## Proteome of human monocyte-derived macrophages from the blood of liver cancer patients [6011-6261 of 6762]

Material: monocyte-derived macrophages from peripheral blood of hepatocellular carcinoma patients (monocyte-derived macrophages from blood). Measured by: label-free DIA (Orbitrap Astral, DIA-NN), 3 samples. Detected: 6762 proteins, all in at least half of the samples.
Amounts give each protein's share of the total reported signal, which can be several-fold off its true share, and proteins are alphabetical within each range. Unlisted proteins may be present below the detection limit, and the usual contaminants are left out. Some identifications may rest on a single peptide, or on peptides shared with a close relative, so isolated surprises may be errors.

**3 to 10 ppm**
gene,accession,protein
ACE,P12821,Angiotensin-converting enzyme
ACVR2A,P27037,Activin receptor type-2A
ADCY7,P51828,Adenylate cyclase type 7
AKR1B10,O60218,Aldo-keto reductase family 1 member B10
AKT2,P31751,RAC-beta serine/threonine-protein kinase
ALKBH5,Q6P6C2,RNA demethylase ALKBH5
ALKBH7,Q9BT30,"Alpha-ketoglutarate-dependent dioxygenase alkB homolog 7, mitochondrial"
AMACR,Q9UHK6,Alpha-methylacyl-CoA racemase
ANKHD1,Q8IWZ3,Ankyrin repeat and KH domain-containing protein 1
ANKRD13A,Q8IZ07,Ankyrin repeat domain-containing protein 13A
APC2,O95996,Adenomatous polyposis coli protein 2
APOA1,P02647,Apolipoprotein A-I
APOBEC3C,Q9NRW3,DNA dC->dU-editing enzyme APOBEC-3C
AREL1,O15033,Apoptosis-resistant E3 ubiquitin protein ligase 1
ARHGAP9,Q9BRR9,Rho GTPase-activating protein 9
ARID5B,Q14865,AT-rich interactive domain-containing protein 5B
ARIH1,Q9Y4X5,E3 ubiquitin-protein ligase ARIH1
ASNS,P08243,Asparagine synthetase [glutamine-hydrolyzing]
ATE1,F5GXE4,Arginyl-tRNA--protein transferase 1
ATRN,O75882,Attractin
AZIN2,Q96A70,Antizyme inhibitor 2
AZU1,P20160,Azurocidin
B3GNT2,Q9NY97,"N-acetyllactosaminide beta-1,3-N-acetylglucosaminyltransferase 2"
BIRC5,O15392,Baculoviral IAP repeat-containing protein 5
BLTP3B,A0JNW5,Bridge-like lipid transfer protein family member 3B
BOD1L1,Q8NFC6,Biorientation of chromosomes in cell division protein 1-like 1
BORCS5,Q969J3,BLOC-1-related complex subunit 5
C2CD2,Q9Y426,C2 domain-containing protein 2
C9orf153,A0A3B3ISE1,Chromosome 9 open reading frame 153
CACNG5,Q9UF02,Voltage-dependent calcium channel gamma-5 subunit
CALCOCO1,Q9P1Z2,Calcium-binding and coiled-coil domain-containing protein 1
CCDC126,Q96EE4,Coiled-coil domain-containing protein 126
CCDC43,Q96MW1,Coiled-coil domain-containing protein 43
CCDC97,Q96F63,Coiled-coil domain-containing protein 97
CCM2,Q9BSQ5,Cerebral cavernous malformations 2 protein
CCND3,P30281,G1/S-specific cyclin-D3
CEBPA,P49715,CCAAT/enhancer-binding protein alpha
CISD3,P0C7P0,"CDGSH iron-sulfur domain-containing protein 3, mitochondrial"
CKLF,Q9UBR5,Chemokine-like factor
CLK3,P49761,Dual specificity protein kinase CLK3
CNNM4,Q6P4Q7,Metal transporter CNNM4
CNTROB,Q8N137,Centrobin
COG4,Q9H9E3,Conserved oligomeric Golgi complex subunit 4
COL11A2,P13942,Collagen alpha-2(XI) chain
COL5A3,P25940,Collagen alpha-3(V) chain
COL7A1,Q02388,Collagen alpha-1(VII) chain
COMMD5,Q9GZQ3,COMM domain-containing protein 5
CPE,P16870,Carboxypeptidase E
CRLF3,Q8IUI8,Cytokine receptor-like factor 3
CTU1,Q7Z7A3,Cytoplasmic tRNA 2-thiolation protein 1
CYBRD1,Q53TN4,Plasma membrane ascorbate-dependent reductase CYBRD1
CYP27B1,O15528,"25-hydroxyvitamin D-1 alpha hydroxylase, mitochondrial"
DCTN6,O00399,Dynactin subunit 6
DERA,Q9Y315,Deoxyribose-phosphate aldolase
DHX29,Q7Z478,ATP-dependent RNA helicase DHX29
DHX36,Q9H2U1,ATP-dependent DNA/RNA helicase DHX36
DIP2B,Q9P265,Disco-interacting protein 2 homolog B
DNAJA4,Q8WW22,DnaJ homolog subfamily A member 4
DNAJB2,P25686,DnaJ homolog subfamily B member 2
DPH2,Q9BQC3,2-(3-amino-3-carboxypropyl)histidine synthase subunit 2
DTNA,A0A7P0TBH9,Dystrobrevin alpha
DTNB,E9PEY4,Dystrobrevin
EFNB1,P98172,Ephrin-B1
ENAH,A0A075B6E5,ENAH actin regulator
ENGASE,Q8NFI3,Cytosolic endo-beta-N-acetylglucosaminidase
ENTPD5,O75356,Nucleoside diphosphate phosphatase ENTPD5
ENTPD6,O75354,Ectonucleoside triphosphate diphosphohydrolase 6
ENTR1,Q96C92,Endosome-associated-trafficking regulator 1
EPDR1,Q9UM22,Mammalian ependymin-related protein 1
ERI1,A0AAG2UWX2,Exoribonuclease 1
EXOC5,O00471,Exocyst complex component 5
EZH1,Q92800,Histone-lysine N-methyltransferase EZH1
F3,P13726,Tissue factor
FAM120B,Q96EK7,Constitutive coactivator of peroxisome proliferator-activated receptor gamma
FAM168A,Q92567,Protein FAM168A
FCF1,Q9Y324,rRNA-processing protein FCF1 homolog
FCGR1A,P12314,High affinity immunoglobulin gamma Fc receptor I
FOCAD,Q5VW36,Focadhesin
FRRS1,Q6ZNA5,Ferric-chelate reductase 1
FYCO1,Q9BQS8,FYVE and coiled-coil domain-containing protein 1
GAPDHS,K7EP73,"Glyceraldehyde-3-phosphate dehydrogenase, testis-specific"
GATAD1,Q8WUU5,GATA zinc finger domain-containing protein 1
GDPGP1,Q6ZNW5,GDP-D-glucose phosphorylase 1
GEMIN5,Q8TEQ6,Gem-associated protein 5
GNL1,P36915,Guanine nucleotide-binding protein-like 1
GON4L,Q3T8J9,GON-4-like protein
GPN1,Q9HCN4,GPN-loop GTPase 1
GPR180,Q86V85,Integral membrane protein GPR180
GSE1,Q14687,Genetic suppressor element 1
HLA-DRA,P01903,"HLA class II histocompatibility antigen, DR alpha chain"
HOMER2,Q9NSB8,Homer protein homolog 2
HPS4,Q9NQG7,BLOC-3 complex member HPS4
HPS6,Q86YV9,BLOC-2 complex member HPS6
HS3ST3B1,Q9Y662,Heparan sulfate glucosamine 3-O-sulfotransferase 3B1
IFI27L2,Q9H2X8,Interferon alpha-inducible protein 27-like protein 2
IFIT1,P09914,Antiviral innate immune response effector IFIT1
ING4,Q9UNL4,Inhibitor of growth protein 4
INO80E,Q8NBZ0,INO80 complex subunit E
IQSEC2,A0A9L9PY69,IQ motif and Sec7 domain ArfGEF 2
IREB2,P48200,Iron-responsive element-binding protein 2
KDM1B,Q8NB78,Lysine-specific histone demethylase 2
KIAA1191,Q96A73,Putative monooxygenase p33MONOX
KIF23,A0A7I2V5Y5,Kinesin-like protein
KIFC1,Q9BW19,Kinesin-like protein KIFC1
KMT2B,Q9UMN6,Histone-lysine N-methyltransferase 2B
L3MBTL2,Q969R5,Lethal(3)malignant brain tumor-like protein 2
LACC1,Q8IV20,Purine nucleoside phosphorylase LACC1
LCMT1,Q9UIC8,Leucine carboxyl methyltransferase 1
LILRA2,Q8N149,Leukocyte immunoglobulin-like receptor subfamily A member 2
LIN54,Q6MZP7,Protein lin-54 homolog
LMBRD1,Q9NUN5,Lysosomal cobalamin transport escort protein LMBD1
MACROD1,A0A6Q8PH91,Mono-ADP ribosylhydrolase 1
MAF1,Q9H063,Repressor of RNA polymerase III transcription MAF1 homolog
MAP3K2,Q9Y2U5,Mitogen-activated protein kinase kinase kinase 2
MAP3K4,J3KNB8,Mitogen-activated protein kinase kinase kinase 4
MB,P02144,Myoglobin
MDFIC,Q9P1T7,MyoD family inhibitor domain-containing protein
MEA1,A0A2R8Y7W8,Male-enhanced antigen 1
MED18,Q9BUE0,Mediator of RNA polymerase II transcription subunit 18
METTL16,Q86W50,RNA N(6)-adenosine-methyltransferase METTL16
METTL26,Q96S19,Methyltransferase-like 26
MFSD2A,Q8NA29,Sodium-dependent lysophosphatidylcholine symporter 1
MFSD3,Q96ES6,Major facilitator superfamily domain-containing protein 3
MFSD6,Q6ZSS7,Major facilitator superfamily domain-containing protein 6
MGAT4B,Q9UQ53,"Alpha-1,3-mannosyl-glycoprotein 4-beta-N-acetylglucosaminyltransferase B"
MGME1,Q9BQP7,Mitochondrial genome maintenance exonuclease 1
MINDY3,Q9H8M7,Ubiquitin carboxyl-terminal hydrolase MINDY-3
MON1B,Q7L1V2,Vacuolar fusion protein MON1 homolog B
MRM2,Q9UI43,"rRNA methyltransferase 2, mitochondrial"
MRPS24,Q96EL2,Small ribosomal subunit protein uS3m
MTHFS,P49914,5-formyltetrahydrofolate cyclo-ligase
MTNAP1,Q9BSJ5,Mitochondrial nucleoid-associated protein 1
NCAPG2,Q86XI2,Condensin-2 complex subunit G2
NDFIP1,Q9BT67,NEDD4 family-interacting protein 1
NDST2,P52849,Bifunctional heparan sulfate N-deacetylase/N-sulfotransferase 2
NFKBIE,O00221,NF-kappa-B inhibitor epsilon
NR2C2,P49116,Nuclear receptor subfamily 2 group C member 2
NRM,Q8IXM6,Nurim
NSD3,Q9BZ95,Histone-lysine N-methyltransferase NSD3
NTMT1,Q9BV86,N-terminal Xaa-Pro-Lys N-methyltransferase 1
PARVB,Q9HBI1,Beta-parvin
PFKFB1,P16118,"6-phosphofructo-2-kinase/fructose-2,6-bisphosphatase 1"
PHF1,E9PQT8,PHD finger protein 1
PIK3C2A,O00443,Phosphatidylinositol 4-phosphate 3-kinase C2 domain-containing subunit alpha
PIK3R2,O00459,Phosphatidylinositol 3-kinase regulatory subunit beta
PIPSL,A2A3N6,Putative PIP5K1A and PSMD4-like protein
PMF1,V9GYI0,Polyamine modulated factor 1
POLD4,Q9HCU8,DNA polymerase delta subunit 4
POMP,Q9Y244,Proteasome maturation protein
POU2F2,B5ME60,POU domain protein
PPAN-P2RY11,A0A0B4J1V8,HCG2039996
PPP1R13B,Q96KQ4,Apoptosis-stimulating of p53 protein 1
PPP2R5A,Q15172,Serine/threonine-protein phosphatase 2A 56 kDa regulatory subunit alpha isoform
PPTC7,Q8NI37,Protein phosphatase PTC7 homolog
PREPL,Q4J6C6,Prolyl endopeptidase-like
PRTN3,P24158,Myeloblastin
PSEN1,P49768,Presenilin-1
PTPN9,P43378,Tyrosine-protein phosphatase non-receptor type 9
PUM2,Q8TB72,Pumilio homolog 2
PYGO2,Q9BRQ0,Pygopus homolog 2
RAB11A,P62491,Ras-related protein Rab-11A
RAB3A,P20336,Ras-related protein Rab-3A
RASA3,Q14644,Ras GTPase-activating protein 3
RBCK1,Q9BYM8,RanBP-type and C3HC4-type zinc finger-containing protein 1
RBFA,Q8N0V3,"Putative ribosome-binding factor A, mitochondrial"
RBM23,Q86U06,Probable RNA-binding protein 23
RETREG2,Q8NC44,Reticulophagy regulator 2
RGP1,Q92546,RAB6A-GEF complex partner protein 2
RGPD4,Q7Z3J3,RanBP2-like and GRIP domain-containing protein 4
RINL,Q6ZS11,Ras and Rab interactor-like protein
RNASEL,Q05823,2-5A-dependent ribonuclease
RND3,P61587,Rho-related GTP-binding protein RhoE
RNF7,Q9UBF6,RING-box protein 2
RPL26,P61254,Large ribosomal subunit protein uL24
RPUSD2,Q8IZ73,Pseudouridylate synthase RPUSD2
RRAGB,Q5VZM2,Ras-related GTP-binding protein B
RRM1,P23921,Ribonucleoside-diphosphate reductase large subunit
RSAD1,Q9HA92,"Radical S-adenosyl methionine domain-containing protein 1, mitochondrial"
RUNX2,Q13950,Runt-related transcription factor 2
RWDD4,Q6NW29,RWD domain-containing protein 4
SAAL1,Q96ER3,Protein SAAL1
SAMD4B,Q5PRF9,Protein Smaug homolog 2
SCAP,Q12770,Sterol regulatory element-binding protein cleavage-activating protein
SCRN3,Q0VDG4,Secernin-3
SERPINA4,P29622,Kallistatin
SFT2D3,Q587I9,Vesicle transport protein SFT2C
SH2B3,Q9UQQ2,SH2B adapter protein 3
SKAP2,O75563,Src kinase-associated phosphoprotein 2
SLC22A8,Q8TCC7,Organic anion transporter 3
SLC29A1,Q99808,Equilibrative nucleoside transporter 1
SLC38A7,Q9NVC3,Sodium-coupled neutral amino acid transporter 7
SMC6,Q96SB8,Structural maintenance of chromosomes protein 6
SMG9,Q9H0W8,Nonsense-mediated mRNA decay factor SMG9
SMIM8,Q96KF7,Small integral membrane protein 8
SNX15,Q9NRS6,Sorting nexin-15
SNX19,Q92543,Sorting nexin-19
SP2,Q02086,Transcription factor Sp2
SPIN1,Q9Y657,Spindlin-1
SRGAP1,Q7Z6B7,SLIT-ROBO Rho GTPase-activating protein 1
SS18L1,O75177,Calcium-responsive transactivator
STAT5A,P42229,Signal transducer and activator of transcription 5A
STK32C,Q86UX6,Serine/threonine-protein kinase 32C
STK38,Q15208,Serine/threonine-protein kinase 38
SUSD6,Q92537,Sushi domain-containing protein 6
SZRD1,Q7Z422,SUZ RNA-binding domain-containing
TACC3,Q9Y6A5,Transforming acidic coiled-coil-containing protein 3
TAF5L,O75529,TAF5-like RNA polymerase II p300/CBP-associated factor-associated factor 65 kDa subunit 5L
TAF6L,Q9Y6J9,TAF6-like RNA polymerase II p300/CBP-associated factor-associated factor 65 kDa subunit 6L
TAF9,Q16594,Transcription initiation factor TFIID subunit 9
TBCD,Q9BTW9,Tubulin-specific chaperone D
TCF7L2,Q9NQB0,Transcription factor 7-like 2
TDO2,P48775,"Tryptophan 2,3-dioxygenase"
TGFBRAP1,Q8WUH2,Transforming growth factor-beta receptor-associated protein 1
THAP4,Q8WY91,Peroxynitrite isomerase THAP4
TMCC3,Q9ULS5,Transmembrane and coiled-coil domain protein 3
TMEM104,Q8NE00,Transmembrane protein 104
TMEM127,O75204,Transmembrane protein 127
TMEM141,Q96I45,Transmembrane protein 141
TMEM147,Q9BVK8,BOS complex subunit TMEM147
TMEM14C,Q9P0S9,Transmembrane protein 14C
TMEM161A,Q9NX61,Transmembrane protein 161A
TMEM19,Q96HH6,Transmembrane protein 19
TMEM259,Q4ZIN3,Membralin
TNFRSF4,A0A8V8TP52,TNF receptor superfamily member 4
TNS2,Q63HR2,Tensin-2
TRAF6,Q9Y4K3,TNF receptor-associated factor 6
TRAPPC10,P48553,Trafficking protein particle complex subunit 10
TRAPPC11,Q7Z392,Trafficking protein particle complex subunit 11
TRAPPC12,Q8WVT3,Trafficking protein particle complex subunit 12
TRAPPC5,Q8IUR0,Trafficking protein particle complex subunit 5
TRAPPC6B,Q86SZ2,Trafficking protein particle complex subunit 6B
TRMT13,Q9NUP7,tRNA:m(4)X modification enzyme TRM13 homolog
TRPM4,Q8TD43,Transient receptor potential cation channel subfamily M member 4
TSPYL5,Q86VY4,Testis-specific Y-encoded-like protein 5
TTC9C,Q8N5M4,Tetratricopeptide repeat protein 9C
TTF1,Q15361,Transcription termination factor 1
UBE2H,P62256,Ubiquitin-conjugating enzyme E2 H
UMAD1,C9J7I0,UBAP1-MVB12-associated (UMA)-domain containing protein 1
USP20,Q9Y2K6,Ubiquitin carboxyl-terminal hydrolase 20
USP24,Q9UPU5,Ubiquitin carboxyl-terminal hydrolase 24
VNN1,O95497,Pantetheinase
VPS41,P49754,Vacuolar protein sorting-associated protein 41 homolog
VRK2,Q86Y07,Serine/threonine-protein kinase VRK2
WASL,O00401,Actin nucleation-promoting factor WASL
WDR7,Q9Y4E6,WD repeat-containing protein 7
WWOX,Q9NZC7,WW domain-containing oxidoreductase
ZFAND6,Q6FIF0,AN1-type zinc finger protein 6
ZHX2,Q9Y6X8,Zinc fingers and homeoboxes protein 2
ZNF217,O75362,Zinc finger protein 217
ZNF646,O15015,Zinc finger protein 646
ZNG1A,A0A087WU37,Zn regulated GTPase metalloprotein activator 1A